## APZ42_019868 – Syntaxin-12, Daphnia magna

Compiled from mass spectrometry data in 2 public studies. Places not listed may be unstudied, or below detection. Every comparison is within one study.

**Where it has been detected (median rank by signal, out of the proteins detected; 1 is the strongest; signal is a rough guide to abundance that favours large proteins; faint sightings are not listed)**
  gut [rank 1100 of 5000 (1 study)]
  whole organism [rank 1600 of 2300 (1 study)]
  whole body [rank 2300 of 4400 (1 study)]